== Canis lupus ERGIC and golgi 3 (ERGIC3) ==

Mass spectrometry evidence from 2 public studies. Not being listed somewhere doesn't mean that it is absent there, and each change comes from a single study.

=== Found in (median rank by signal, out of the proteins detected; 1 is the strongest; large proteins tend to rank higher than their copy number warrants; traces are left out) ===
- endothelial colony-forming cells  rank 4200 of 7200 (1 study)

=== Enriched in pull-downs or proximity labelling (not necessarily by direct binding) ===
- claudin 11 pull-down vs GFP alone, in anti-GFP pull-downs from MDCK-C7 cells expressing tagged human claudins or GFP: 2.1x (n=4)
- claudin 12 pull-down vs GFP alone, in anti-GFP pull-downs from MDCK-C7 cells expressing tagged human claudins or GFP: 2.2x (n=4)
- claudin 14 pull-down vs GFP alone, in anti-GFP pull-downs from MDCK-C7 cells expressing tagged human claudins or GFP: 2.6x (n=4)
- claudin 5 pull-down vs GFP alone, in anti-GFP pull-downs from MDCK-C7 cells expressing tagged human claudins or GFP: 5x (n=4)